Positive-ion metabolite profile of vehicle-treated human NCI/ADR-RES chemoresistant ovarian cancer cells

NCI/ADR-RES is a multidrug-resistant derivative of the OVCAR-8 ovarian cancer line. It overexpresses the ABC transporter ABCB1 (P-glycoprotein), which pumps drugs such as doxorubicin out of the cell, and it relies heavily on mitochondrial respiration for ATP. These cells received vehicle only for 12 h, were detached with trypsin, and equal cell numbers were extracted in cold methanol–acetonitrile–water for positive-ion LC-MS.

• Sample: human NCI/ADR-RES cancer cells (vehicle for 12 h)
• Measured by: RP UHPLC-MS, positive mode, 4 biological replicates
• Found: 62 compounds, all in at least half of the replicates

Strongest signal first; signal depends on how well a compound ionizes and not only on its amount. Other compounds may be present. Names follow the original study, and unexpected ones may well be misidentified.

| rank | compound |
| --- | --- |
| 1 | Creatine |
| 2 | Glutathione |
| 3 | Glutamic acid |
| 4 | Choline |
| 5 | Proline |
| 6 | Aspartic acid |
| 7 | Carnitine |
| 8 | Leucine |
| 9 | Valine |
| 10 | Nicotinamide |
| 11 | AMP |
| 12 | Acetylcholine |
| 13 | NAD+ |
| 14 | Spermidine |
| 15 | Spermine |
| 16 | Alanine |
| 17 | Putrescine |
| 18 | Taurine |
| 19 | 5,6-Dihydrothymine |
| 20 | Tyrosine |
| 21 | Phosphate |
| 22 | Phenylalanine |
| 23 | Arginine |
| 24 | Glycine |
| 25 | Methionine |
| 26 | Dimethylglycine |
| 27 | Creatinine |
| 28 | Citrulline |
| 29 | Lysine |
| 30 | Uracil |
| 31 | N-Methylethanolamine phosphate |
| 32 | Threonine |
| 33 | Phosphoserine |
| 34 | Histidine |
| 35 | dAMP |
| 36 | Serine |
| 37 | S-Adenosylmethionine |
| 38 | Tryptophan |
| 39 | Cysteine |
| 40 | Methionine sulfoxide |
| 41 | Xanthine |
| 42 | gamma-Glutamylalanine |
| 43 | Asparagine |
| 44 | IMP |
| 45 | Cysteinylglycine |
| 46 | Hypotaurine |
| 47 | Inositol pentakisphosphate |
| 48 | Glutamine |
| 49 | Cystine |
| 50 | CDP-choline |
| 51 | Pantothenol |
| 52 | 4-Aminobenzoic acid |
| 53 | Cytosine |
| 54 | N-Acylaspartic acid |
| 55 | Allantoic acid |
| 56 | Guanine |
| 57 | Glucosamine 1-phosphate |
| 58 | Glutathione disulfide |
| 59 | gamma-Glutamyl-gamma-aminobutyric acid |
| 60 | Ribose 5-diphosphate |
| 61 | N-Acylglutamic acid |
| 62 | gamma-Glutamylglutamine |

Creatine is by far the strongest signal, followed by reduced glutathione and glutamate. Glutathione disulfide sits more than a thousand-fold below reduced glutathione, which suggests little oxidation during extraction. Because ionization efficiency differs between compounds, ranks reflect signal strength rather than exact amounts.